# Defecation cycle abnormal dec-7 (dec-7) in Caenorhabditis elegans

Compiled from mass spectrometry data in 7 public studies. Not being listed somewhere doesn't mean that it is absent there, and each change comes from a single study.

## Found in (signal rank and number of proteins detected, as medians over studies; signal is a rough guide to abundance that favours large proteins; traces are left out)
* whole body | no. 3000 of 5300 (1 study)
* young adult | no. 3400 of 5200 (2 studies, 3100 to 3700)
* L4 larva | no. 3700 of 6000 (1 study)

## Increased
* insoluble protein aggregates from Caenorhabditis elegans | day 6 vs day 0, wild type | 2.4× (n=3)
* whole 4-day-old adult Caenorhabditis elegans EG1285 unc-47p::GFP GABAergic reporter worms | 200 µg/mL silica nanoparticles vs water mock control | 2.7× (n=6)

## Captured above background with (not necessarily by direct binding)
* streptavidin pull-downs of biotinylated proteins from whole L4/young adult Caenorhabditis elegans MP3 strain | SUTU-7::TurboID pull-down vs SEC-61.B TurboID control | quantified only in SUTU-7 bait (n=3)

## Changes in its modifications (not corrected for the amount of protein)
* K1294 ubiquitination (diGly remnant on lysine) (P34501): whole day-5 adult Caenorhabditis elegans worms | rpn-6 RNAi vs empty-vector RNAi | 2× lower (n=3)
* K1307 ubiquitination (diGly remnant on lysine) (P34501): whole day-5 adult Caenorhabditis elegans worms | rpn-6 RNAi vs empty-vector RNAi | 1.5× lower (n=3)